Macaca fascicularis Ubiquitin recognition factor in ER associated degradation 1 (UFD1)

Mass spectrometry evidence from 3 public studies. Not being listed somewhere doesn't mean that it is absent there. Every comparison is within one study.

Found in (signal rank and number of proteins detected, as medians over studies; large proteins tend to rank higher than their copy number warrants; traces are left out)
- spinal cord: #1500 of 5200 (1 study)
- cerebral cortex: #2300 of 5300 (1 study)
- liver: #2400 of 4300 (1 study)

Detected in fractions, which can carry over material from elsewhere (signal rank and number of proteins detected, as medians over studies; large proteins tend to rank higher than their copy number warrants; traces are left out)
- cerebral cortex, synaptosomes: #2100 of 7900 (1 study)